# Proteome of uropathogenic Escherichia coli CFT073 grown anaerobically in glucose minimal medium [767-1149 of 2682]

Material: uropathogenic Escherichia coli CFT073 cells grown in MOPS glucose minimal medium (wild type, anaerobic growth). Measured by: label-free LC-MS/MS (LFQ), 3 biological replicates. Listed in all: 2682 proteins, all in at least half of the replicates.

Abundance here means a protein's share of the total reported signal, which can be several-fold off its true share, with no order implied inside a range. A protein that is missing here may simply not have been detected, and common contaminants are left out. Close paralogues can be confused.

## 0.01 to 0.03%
aceB (Malate synthase A); adhP (alcohol dehydrogenase); aldA (Lactaldehyde dehydrogenase); allR (HTH-type transcriptional repressor AllR); amn (AMP nucleosidase); arcB (Aerobic respiration control sensor protein ArcB); argP (HTH-type transcriptional regulator ArgP); arnB (UDP-4-amino-4-deoxy-L-arabinose--oxoglutarate aminotransferase); arnC (Undecaprenyl-phosphate 4-deoxy-4-formamido-L-arabinose transferase); aroD (3-dehydroquinate dehydratase); aroH (Phospho-2-dehydro-3-deoxyheptonate aldolase, Trp-sensitive); aroL (Shikimate kinase 2); aspA (Aspartate ammonia-lyase); btuE (Thioredoxin/glutathione peroxidase BtuE); c0933 (Uncharacterized protein); c0934 (Uncharacterized protein); c2399 (Thoeris protein ThsB TIR-like domain-containing protein); c2458 (Putative peptide synthetase); c2559 (Glycosyltransferase); c2563 (Glycosyl transferase); c3143 (AbiTii domain-containing protein); c3205 (HEPN domain-containing protein); c3206 (Tetratricopeptide repeat protein); c3819 (Putative conserved protein); c4501 (Putative conserved protein); c4537 (Putative conserved protein); c5425 (Putative restriction modification enzyme R subunit); cbl (Transcriptional regulator cbl).
cmk (Cytidylate kinase); coaBC (Coenzyme A biosynthesis bifunctional protein CoaBC); cobB (NAD-dependent protein deacylase); cpoB (Cell division coordinator CpoB); cpxP (Periplasmic protein CpxP); cusR (Transcriptional regulatory protein CusR); cusS (Sensor histidine kinase CusS); cysC (Adenylyl-sulfate kinase); dapE (Succinyl-diaminopimelate desuccinylase); dcd (dCTP deaminase); ddlB (D-alanine--D-alanine ligase B); dhaM (PEP-dependent dihydroxyacetone kinase, phosphoryl donor subunit DhaM); dld (Quinone-dependent D-lactate dehydrogenase); dnaA (Chromosomal replication initiator protein DnaA); efeO (Iron uptake system component EfeO); engB (Probable GTP-binding protein EngB); epd (D-erythrose-4-phosphate dehydrogenase); fabZ (3-hydroxyacyl-[acyl-carrier-protein] dehydratase FabZ); frdC (Fumarate reductase subunit C); ftsE (Cell division ATP-binding protein FtsE); ftsK (DNA translocase FtsK); ftsN (Cell division protein FtsN); gabD (Succinate-semialdehyde dehydrogenase (NADP+)); gabT (5-aminovalerate transaminase); galE (UDP-glucose 4-epimerase); galK (Galactokinase); gcd (Glucose dehydrogenase); gcvR (Glycine cleavage system transcriptional repressor).
glnL (Sensory histidine kinase/phosphatase NtrB); glpR (Glycerol-3-phosphate regulon repressor); gmk (Guanylate kinase); gnsA (Protein GnsA); gph (Phosphoglycolate phosphatase); gpsA (Glycerol-3-phosphate dehydrogenase [NAD(P)+]); gsiB (Glutathione-binding protein GsiB); gutQ (Arabinose 5-phosphate isomerase GutQ); hcxA (Hydroxycarboxylate dehydrogenase A); hdhA (7alpha-hydroxysteroid dehydrogenase); hemB (Delta-aminolevulinic acid dehydratase); hemE (Uroporphyrinogen decarboxylase); hemN (Oxygen-independent coproporphyrinogen III oxidase); hrpA (ATP-dependent RNA helicase HrpA); hslO (33 kDa chaperonin); htpX (Protease HtpX); hycE (Formate hydrogenlyase subunit 5); hypB (Hydrogenase maturation factor HypB); intF (Prophage integrase IntF); ispH (4-hydroxy-3-methylbut-2-enyl diphosphate reductase); kpsT (KpsT protein); ligA (DNA ligase); lipA (Lipoyl synthase); livF (High-affinity branched-chain amino acid transport ATP-binding protein LivF); lolD (Lipoprotein-releasing system ATP-binding protein LolD); lptA (Lipopolysaccharide export system protein LptA); lptD (LPS-assembly protein LptD); lrhA (Probable HTH-type transcriptional regulator LrhA).
lysU (Lysine--tRNA ligase, heat inducible); manA (Mannose-6-phosphate isomerase); minC (Septum site-determining protein MinC); mnmE (tRNA modification GTPase MnmE); moaC (Cyclic pyranopterin monophosphate synthase); moeA (Molybdopterin molybdenumtransferase); mrcA (Penicillin-binding protein 1A); msbA (ATP-dependent lipid A-core flippase); mug (G/U mismatch-specific DNA glycosylase); murC (UDP-N-acetylmuramate--L-alanine ligase); murG (UDP-N-acetylglucosamine--N-acetylmuramyl-(pentapeptide) pyrophosphoryl-undecaprenol N-acetylglucosamine transferase); nagB (Glucosamine-6-phosphate deaminase); nagC (N-acetylglucosamine repressor); nagD (Ribonucleotide monophosphatase NagD); napA (Periplasmic nitrate reductase); narL (Nitrate/nitrite response regulator protein NarL); ndk (Nucleoside diphosphate kinase); nemA (N-ethylmaleimide reductase); nikR (Nickel-responsive regulator); nirD (Nitrite reductase (NADH) small subunit); nlpD (Murein hydrolase activator NlpD); oppD (Oligopeptide transport ATP-binding protein oppD); orn (Oligoribonuclease); panB (3-methyl-2-oxobutanoate hydroxymethyltransferase); papD_2 (PapD protein); parC (DNA topoisomerase 4 subunit A); pdxH (Pyridoxine/pyridoxamine 5'-phosphate oxidase); pepE (Peptidase E).
phoP (Transcriptional regulatory protein PhoP); pliG (Inhibitor of g-type lysozyme); potD (Spermidine/putrescine-binding periplasmic protein); ppnN (Pyrimidine/purine nucleotide 5'-monophosphate nucleosidase); ppx (Exopolyphosphatase); psd (Phosphatidylserine decarboxylase proenzyme); psiF (Phosphate starvation-inducible protein PsiF); pth (Peptidyl-tRNA hydrolase); ptsP (Phosphoenolpyruvate-dependent phosphotransferase system); purN (Phosphoribosylglycinamide formyltransferase); pyrE (Orotate phosphoribosyltransferase); rapA (RNA polymerase-associated protein RapA); rapZ (RNase adapter protein RapZ); rcsF (Outer membrane lipoprotein RcsF); rfaF (Lipopolysaccharide heptosyltransferase 2); rhlE (ATP-dependent RNA helicase RhlE); ribD (Riboflavin biosynthesis protein RibD); rimM (Ribosome maturation factor RimM); rimO (Ribosomal protein uS12 methylthiotransferase RimO); rlmB (23S rRNA (guanosine-2'-O-)-methyltransferase RlmB); rlmI (Ribosomal RNA large subunit methyltransferase I); rlmL (Ribosomal RNA large subunit methyltransferase K/L); rluB (Ribosomal large subunit pseudouridine synthase B); rng (Ribonuclease G); rpmI (Large ribosomal subunit protein bL35); rpnC (Recombination-promoting nuclease RpnC); rsgA (Small ribosomal subunit biogenesis GTPase RsgA); rsmA (Ribosomal RNA small subunit methyltransferase A).
rsmF (Ribosomal RNA small subunit methyltransferase F); sbcC (Nuclease SbcCD subunit C); secF (Protein translocase subunit SecF); selA (L-seryl-tRNA(Sec) selenium transferase); selB (Selenocysteine-specific elongation factor); slyA (Transcriptional regulator SlyA); sodC (Superoxide dismutase [Cu-Zn]); sohB (Possible protease sohB); speD (S-adenosylmethionine decarboxylase proenzyme); speG (Spermidine N(1)-acetyltransferase); spoT (Bifunctional (p)ppGpp synthase/hydrolase SpoT); sppA (Protease 4); ssb (Single-stranded DNA-binding protein); tcyN (L-cystine transport system ATP-binding protein TcyN); thiI (tRNA sulfurtransferase); treR (HTH-type transcriptional regulator TreR); trhP (tRNA hydroxylation protein P); trmJ (tRNA (cytidine/uridine-2'-O-)-methyltransferase TrmJ); ttcA (tRNA-cytidine(32) 2-sulfurtransferase); tyrR (HTH-type transcriptional regulatory protein TyrR); ugpB (sn-glycerol-3-phosphate-binding periplasmic protein UgpB); ushA (Protein ushA); uup (ATP-binding protein Uup); uvrB (UvrABC system protein B); uvrY (Response regulator UvrY); xthA (Exodeoxyribonuclease III); yagU (Inner membrane protein YagU); yahK (Aldehyde reductase YahK).
yahO (Uncharacterized protein YahO); yajL (Protein/nucleic acid deglycase 3); yajO (1-deoxyxylulose-5-phosphate synthase YajO); ybaK (Cys-tRNA(Pro)/Cys-tRNA(Cys) deacylase); ybcJ (Putative RNA-binding protein YbcJ); ybgK (Carboxyltransferase domain-containing protein); ybgS (Uncharacterized protein YbgS); ybiB (Uncharacterized protein YbiB); ybjP (Uncharacterized lipoprotein YbjP); ycbX (MOSC domain-containing protein); yceF (7-methyl-GTP pyrophosphatase); ycgL (Protein YcgL); yciK (Hypothetical oxidoreductase yciK); yciN (Protein YciN); yciO (Uncharacterized protein YciO); yciT (Hypothetical transcriptional regulator yciT); ydcS (Putative ABC transporter Periplasmic binding protein ydcS); ydgJ (Hypothetical oxidoreductase ydgJ); ydjY (Uncharacterized protein YdjY); yeaK (YbaK/aminoacyl-tRNA synthetase-associated domain-containing protein); yebF (Protein YebF); yedD (Hypothetical lipoprotein yedD); yehZ (ABC-type glycine betaine transport system substrate-binding domain-containing protein); yejL (UPF0352 protein YejL); yfaZ (Uncharacterized protein); yfbT (Protein yfbT); yfcB (Ribosomal protein uL3 glutamine methyltransferase); yggC (Pantothenate kinase).
yggL (Uncharacterized protein YggL); yggN (Uncharacterized protein YggN); ygiF (Adenylate cyclase); ygiM (Uncharacterized protein YgiM); ygiW (Protein YgiW); yheO (Uncharacterized protein YheO); yhfA (Protein YhfA); yhjJ (Protein YhjJ); yhjS (Cellulose biosynthesis protein BcsE); yidA (Sugar phosphatase YidA); yidE (Putative transport protein YidE); yieF (Quinone reductase); yieH (6-phosphogluconate phosphatase); yiiM (Protein YiiM); yijP (Phosphoethanolamine transferase EptC); yjdC (HTH-type transcriptional regulator YjdC); yjeI (Uncharacterized protein YjeI); yjiM (Putative dehydratase subunit YjiM); yjjW (Putative glycyl-radical enzyme activating enzyme YjjW); ynfF (Probable dimethyl sulfoxide reductase chain ynfF); ynhG (Probable L,D-transpeptidase YnhG); yqjC (Protein YqjC); yqjI (Transcriptional regulator YqjI).

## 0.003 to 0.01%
add (Adenosine deaminase); alaC (Glutamate-pyruvate aminotransferase AlaC); amiB (N-acetylmuramoyl-L-alanine amidase AmiB); argR (Arginine repressor); asmA (Protein AsmA); basR (Transcriptional Regulatory protein basR/pmrA); betA (Oxygen-dependent choline dehydrogenase); bfr (Bacterioferritin); bioB (Biotin synthase); btuB (Vitamin B12 transporter BtuB); btuR (Corrinoid adenosyltransferase); c0336 (PTS system, mannitol (Cryptic)-specific IIA component); c0503 (Fructokinase); c0945 (Uncharacterized protein); c1628 (Protein ycgM); c2469 (Putative polyketide synthase); c2470 (Putative peptide/polyketide synthase); c3198 (Lysozyme inhibitor LprI N-terminal domain-containing protein); c3695 (Uncharacterized protein); c3746 (Methylglyoxal reductase DkgA); c4771 (Putative carboxymethylenebutenolidase); c5378 (Helicase); c5424 (site-specific DNA-methyltransferase (adenine-specific)); cdd (Cytidine deaminase); coaA (Pantothenate kinase); coaD (Phosphopantetheine adenylyltransferase).
corA (Magnesium transport protein CorA); corC (Magnesium and cobalt efflux protein CorC); cpdB (2',3'-cyclic-nucleotide 2'-phosphodiesterase/3'-nucleotidase); cutC (PF03932 family protein CutC); cysG (Siroheme synthase); darP (Dual-action ribosomal maturation protein DarP); dcp (Dipeptidyl carboxypeptidase); dnaB (Replicative DNA helicase DnaB); dsbA (Thiol:disulfide interchange protein DsbA); dsbC (Thiol:disulfide interchange protein DsbC); dxs (1-deoxy-D-xylulose-5-phosphate synthase); edd (Phosphogluconate dehydratase); era (GTPase Era); fabA (3-hydroxydecanoyl-[acyl-carrier-protein] dehydratase); fadR (Fatty acid metabolism regulator protein); fdx (2Fe-2S ferredoxin); feoB (Fe(2+) transporter FeoB); fmt (Methionyl-tRNA formyltransferase); fnr (Fumarate and nitrate reduction regulatory protein); focC (Chaperone protein FocC); folC (Dihydrofolate synthase/folylpolyglutamate synthase); folP (Dihydropteroate synthase); frmR (Transcriptional repressor FrmR); ftsI (Peptidoglycan D,D-transpeptidase FtsI); galR (HTH-type transcriptional regulator GalR); gcvH (Glycine cleavage system H protein).
glnD (Bifunctional uridylyltransferase/uridylyl-removing enzyme); gloA (Lactoylglutathione lyase); glsA1 (Glutaminase 1); hemC (Porphobilinogen deaminase); hemH (Ferrochelatase); hha (Hemolysin expression-modulating protein Hha); hlyE (Hemolysin E, chromosomal); hybO (Hydrogenase-2 small chain); ilvM (Acetolactate synthase isozyme 2 small subunit); ispB (Octaprenyl diphosphate synthase); ispE (4-diphosphocytidyl-2-C-methyl-D-erythritol kinase); kbl (2-amino-3-ketobutyrate coenzyme A ligase); kpsC (KpsC protein); lolA (Outer-membrane lipoprotein carrier protein); lolB (Outer-membrane lipoprotein LolB); lpoB (Penicillin-binding protein activator LpoB); lptE (LPS-assembly lipoprotein LptE); malT (HTH-type transcriptional regulator MalT); mdoH (Glucans biosynthesis glucosyltransferase H); menI (1,4-dihydroxy-2-naphthoyl-CoA hydrolase); metR (HTH-type transcriptional regulator MetR); mgsA (Methylglyoxal synthase); mioC (Protein MioC); mlaF (Intermembrane phospholipid transport system ATP-binding protein MlaF); mltA (Membrane-bound lytic murein transglycosylase A); mppA (Periplasmic murein peptide-binding protein).
mscK (Mechanosensitive channel MscK); msrP (Protein-methionine-sulfoxide reductase catalytic subunit MsrP); nagZ (Beta-hexosaminidase); narH (nitrate reductase (quinone)); nfsA (Oxygen-insensitive NADPH nitroreductase); nrdI (Protein NrdI); nrdR (Transcriptional repressor NrdR); papA_2 (PapA protein); phoU (Phosphate-specific transport system accessory protein PhoU); ppnP (Pyrimidine/purine nucleoside phosphorylase); priA (Replication restart protein PriA); proC (Pyrroline-5-carboxylate reductase); ptrA (Protease 3); ptsN (Nitrogen regulatory protein); queF (NADPH-dependent 7-cyano-7-deazaguanine reductase); radA (DNA repair protein RadA); rarA (Replication-associated recombination protein A); ravA (Regulatory ATPase RavA); ribF (Bifunctional riboflavin kinase/FMN adenylyltransferase); rlmM (Ribosomal RNA large subunit methyltransferase M); rlmN (Dual-specificity RNA methyltransferase RlmN); rpe (Ribulose-phosphate 3-epimerase); rsd (Regulator of sigma D); rsfS (Ribosomal silencing factor RsfS); rsmD (Ribosomal RNA small subunit methyltransferase D); rspB (Starvation sensing protein rspB).
rsuA (Ribosomal small subunit pseudouridine synthase A); rsxC (Ion-translocating oxidoreductase complex subunit C); serB (Phosphoserine phosphatase); smpB (SsrA-binding protein); sspB (Stringent starvation protein B); sufA (Iron-sulfur cluster assembly protein SufA); sufC (Probable ATP-dependent transporter SufC); tatE (Probable Sec-independent protein translocase protein TatE); tehB (Tellurite methyltransferase); treA (Periplasmic trehalase); trmA (tRNA/tmRNA (uracil-C(5))-methyltransferase); trmB (tRNA (guanine-N(7)-)-methyltransferase); truD (tRNA pseudouridine synthase D); ubiG (Ubiquinone biosynthesis O-methyltransferase); ubiT (Ubiquinone biosynthesis accessory factor UbiT); udk (Uridine kinase); ugd (UDP-glucose 6-dehydrogenase); uvrC (UvrABC system protein C); uxuR (Uxu operon transcriptional regulator); wzzE (ECA polysaccharide chain length modulation protein); xseB (Exodeoxyribonuclease 7 small subunit); yaaA (UPF0246 protein YaaA); yadG (Uncharacterized ABC transporter ATP-binding protein YadG); ybaR (Copper-exporting P-type ATPase); ybbA (Uncharacterized ABC transporter ATP-binding protein YbbA); ybfF (Esterase YbfF).
ybgI (GTP cyclohydrolase 1 type 2 homolog); ybhG (UPF0194 membrane protein YbhG); yccU (Uncharacterized protein YccU); ycdY (Chaperone protein YcdY); ycfH (Uncharacterized metal-dependent hydrolase YcfH); yecJ (Uncharacterized protein YecJ); yfbU (UPF0304 protein YfbU); yfcZ (UPF0381 protein YfcZ); yfgL (Outer membrane protein assembly factor BamB); ygfB (UPF0149 protein YgfB); yggX (Probable Fe(2+)-trafficking protein); ygiB (UPF0441 protein YgiB); ygiC (Putative acid--amine ligase YgiC); yhaJ (Probable HTH-type transcriptional regulator YhaJ); yhdP (YhdP central domain-containing protein); yhhA (Uncharacterized protein YhhA); yhhX (Uncharacterized oxidoreductase YhhX); yhjE (Inner membrane metabolite transport protein YhjE); yhjU (Cellulose biosynthesis protein BcsG); yiaF (Uncharacterized protein YiaF); yibL (Uncharacterized protein YibL); yicH (AsmA family protein YicH); yigB (5-amino-6-(5-phospho-D-ribitylamino)uracil phosphatase YigB); yihI (Der GTPase-activating protein YihI); yjbR (Uncharacterized protein YjbR); yjjA (Uncharacterized protein YjjA).
yjjI (YjjI protein); yjjV (Uncharacterized metal-dependent hydrolase YjjV); ynfD (Uncharacterized protein YnfD); ynfG (Probable anaerobic dimethyl sulfoxide reductase chain YnfG); yrfF (Putative membrane protein IgaA homolog); ytfN (Translocation and assembly module TamB C-terminal domain-containing protein); zapA (Cell division protein ZapA); zipA (Cell division protein ZipA).